**Plasmodium falciparum PF3D7_1023000 (Uncharacterized protein)**

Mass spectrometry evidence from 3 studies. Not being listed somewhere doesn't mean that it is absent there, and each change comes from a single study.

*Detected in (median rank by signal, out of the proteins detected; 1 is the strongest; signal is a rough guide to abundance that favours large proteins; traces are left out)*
- stage V gametocytes [no. 1200 of 2300 (1 study)]
- gametocytes [no. 2300 of 4300 (1 study)]
- cultured cells [no. 2300 of 3800 (2 studies, 2200 to 2300)]